# Lipids in store-bought iceberg lettuce leaves (Lactuca sativa), negative-mode lipidomics

Iceberg lettuce leaves from a grocery store were chopped, freeze-dried and powdered, then analysed by reversed-phase LC-MS lipidomics in negative ion mode as part of a pilot survey of raw plant foods. Negative mode is most sensitive to anionic lipids such as free fatty acids, phosphatidylglycerol, phosphatidylinositol and the chloroplast sulfolipid SQDG, so intensities are not directly comparable across lipid classes.

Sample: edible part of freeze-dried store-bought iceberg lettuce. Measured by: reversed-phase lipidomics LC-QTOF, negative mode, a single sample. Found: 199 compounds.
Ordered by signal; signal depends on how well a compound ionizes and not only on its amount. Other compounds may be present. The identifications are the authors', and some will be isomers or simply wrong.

Linoleic acid; Linolenic acid; FA 24:0; PI 16:0_18:2; PG 16:0_18:2; Cerotic acid; Cer 18:1;O3/24:0; PE 34:2; PE 18:2_18:3; FA 22:0; PE 18:2_18:2.
PG 16:0_18:3; Cer 18:1;O3/16:0; Montanic acid; Cer 19:1;O3/24:0; PC 34:2; Arachidic acid; Oleic acid; SQDG 16:0_18:3; PE 16:0_18:3; PC 36:5; MGDG 18:3_18:3.
SQDG 18:3_18:3; PC 36:4; Cer 18:1;O3/22:0; PI 16:0_18:3; HexCer 18:1;O3/16:0;O; Cer 19:1;O3/16:0; FA 32:0; FA 30:0; PE 18:2_24:0; Cer 18:1;O3/26:0; Cer 19:1;O3/22:0.
Cer 18:1;O3/24:1; LPE 16:0; PI 18:2_18:3; LPC 18:2; PE 18:2_22:0; PI 18:2_18:2; LPE 18:2; Nervonic acid; SQDG 18:2_18:3; PE 18:3_18:3; FA 38:1.
Cer 19:1;O3/26:0; HexCer 18:1;O3/24:0;O; PG 16:0_16:0; PC 18:2_18:3; FA 23:0; Cer 18:1;O3/23:0; PG 16:1_18:3; PC 35:4; Cer 19:1;O3/24:1; FA 40:1; FA 34:0.
PI 18:0_18:2; PE 18:3_24:0; HexCer 18:1;O3/22:0;O; AcylGlcADG 16:0_16:0_18:2; PC 16:0_18:3; SQDG 16:0_18:2; Cer 18:1;O3/25:0; PC 41:1; PE 36:2; PE 36:3; PC 36:3.
HexCer 18:1;O3/24:1;O; FA 20:1; Erucic acid; PE 18:2_20:0; PI 15:0_18:2; PE 18:3_22:0; Cer 19:1;O3/23:0; PG 16:0_18:1; Cer 18:1;O2/16:0; PE 15:0_18:2; FA 20:2.
Cer 18:1;O3/26:1; FA 36:1; PC 39:1; PG 18:2_18:3; PC 18:3_18:3; Cer 19:1;O3/25:0; Cer 18:0;O3/24:0; MGDG 18:2_18:3; PG 18:2_18:2; HBMP 16:0_18:2_18:3; LPG 16:0.
SQDG 18:1_18:3; LPE 22:0; SQDG 18:0_18:3; Cer 18:0;O3/16:0; FA 42:1; FA 21:0; LPC 16:0; FA 27:0; PS 18:2_22:0; LPE 18:3; AcylGlcADG 16:0_18:2_18:2.
Juniperic acid; Cer 18:1;O3/20:0; FA 36:0; HBMP 16:0_18:2_18:2; PC 34:1; PE 18:3_20:0; PE 18:2_23:0; PE 18:0_18:3; Cer 19:0;O3/24:0; FA 34:1; PI 18:3_18:3.
LPE 24:0; Cer 19:1;O3/20:0; PE 18:2_25:0; PC 34:3; HexCer 18:1;O3/26:0;O; PE 24:1_18:3; Dihomo-gamma-linolenic acid; FA 26:1; LPG 18:2; LPI 16:0; FA 26:3.
AcylGlcADG 16:0_18:2_18:3; PE 18:2_20:2; GlcADG 16:0_18:2; PE 38:2; FA 32:1; LPE 20:0; PC 33:2; PE 18:3_20:2; PI 16:0_18:1; PE 17:0_18:2; AcylGlcADG 16:0_16:0_18:3.
FA 38:0; PG 18:3_18:3; PI 18:0_18:3; PC 43:1; PE 34:1; PS 16:0_18:2; DLCL 36:6; PS 18:3_20:0; PI 17:0_18:2; LPC 18:0; PS 18:2_24:0.
FA 31:0; FA 29:0; PC 38:3; MGDG 18:1_18:3; PC 16:0_20:3; HexCer 18:1;O3/25:0;O; PI 15:0_18:3; PC 18:1_18:2; PE 36:1; SQDG 33:3; LPI 18:2.
PS 16:0_18:3; PC 36:2; HexCer 18:1;O3/23:0;O; LPC 18:1; SQDG 16:1_18:3; PC 32:1; MGDG 16:0_18:2; LPE 18:0; PC 32:2; PG 15:1_16:1; PE 14:0_18:2.
SQDG 38:6; SQDG 16:0_16:1; FA 22:2; HexCer 18:1;O3/20:0;O; GlcADG 16:0_18:3; PG 18:1_18:2; PI 14:0_18:2; GlcADG 18:2_18:2; Cer 18:1;O3/27:0; LPE 17:1; PC 18:0_20:3.
PC 37:1; Cer 34:0;O2; HexCer 18:1;O3/18:0;O; LPC 20:2; PC 37:4; PC 18:1_18:1; PC 16:0_16:1; FA 24:2; PE 14:0_18:3; SQDG 14:0_18:3; PI 18:0_18:1.
PI 14:0_18:1; PC 37:2; PC 32:0; PC 36:1; PC 40:4; HexCer 18:1;O3/21:0;O; PE 18:1_24:0; PC 35:2; PC 34:4; PE 36:4; LPC 20:3.
PC 16:0_18:2;O.

Free linoleic and linolenic acids head the list, and linolenate-rich thylakoid lipids (SQDG 18:3_18:3, MGDG 18:3_18:3, PG 16:0_18:3) are prominent, as expected for green leaf tissue. Many ceramides with a trihydroxy long-chain base (Cer 18:1;O3 with 16:0 to 26:0 acyl chains) are detected, matching the phytoceramides typical of plant membranes, and very-long saturated fatty acids such as cerotic and montanic acid likely come from leaf surface waxes. The free fatty acids may partly reflect lipolysis during processing, and the material is a single retail sample.